**Sult1e1, Sulfotransferase 1E1, Mus musculus [P49891]**

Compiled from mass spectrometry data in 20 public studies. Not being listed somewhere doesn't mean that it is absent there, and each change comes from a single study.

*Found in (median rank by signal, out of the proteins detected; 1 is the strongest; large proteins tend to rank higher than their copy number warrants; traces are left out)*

• testis — rank 1000 of 5200 (5 studies, 360 to 1300)
• visceral adipose tissue — rank 1300 of 6300 (2 studies, 760 to 1900)
• gonadal adipose tissue — rank 1600 of 6400 (1 study)
• subcutaneous white adipose tissue — rank 1700 of 6100 (3 studies, 1300 to 2000)
• epididymal white adipose tissue — rank 1900 of 6200 (3 studies, 700 to 3700)
• subcutaneous adipose tissue — rank 1900 of 6200 (2 studies, 1400 to 2400)
• sperm — rank 2800 of 4600 (2 studies, 2200 to 3400)
• adipose tissue — rank 4300 of 6500 (1 study)

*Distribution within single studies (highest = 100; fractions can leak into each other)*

• gonadal adipose tissue 100, subcutaneous white adipose tissue 72, brain 18

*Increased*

• Apc/Smad4 intestinal cancer cachexia vs wild-type littermates, females — liver of C57BL/6N-background mice — 3.2x (n=2)
• Apc/Smad4 intestinal cancer cachexia vs wild-type littermates, males — liver of C57BL/6N-background mice — 2.3x (n=2)
• SEKI melanoma xenograft cachexia vs tumour-free controls, females — liver of BALB/c nude mice — 3.3x (n=2)
• SEKI melanoma xenograft cachexia vs tumour-free controls, males — liver of BALB/c nude mice — 3x (n=2)
• advanced NASH (fibrotic) vs normal — liver of mice — quantified only in NASH liver (n=8)
• liver-specific Lonp1 knockout vs wild type — liver of mice — 6.3x (n=3)
• hepatocyte Atg7 knockout with p62 T352A vs control — cytoplasmic fraction of livers from 3-month-old C57BL/6 mice — 39x
• high-fat diet vs normal chow diet — liver of mice — 2x (n=8)

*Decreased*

• high-fat diet vs control diet — subcutaneous white adipose tissue of adult male C57BL/6 mice — 2.4x (n=6)
• cold (5 °C) vs thermoneutral (30 °C), 3 weeks — subcutaneous white adipose tissue of male C57BL/6J mice — 2.5x (n=5)
• human aromatase overexpression (AROM+) vs wild type — testis of 11-month-old male mice — 11x (n=3)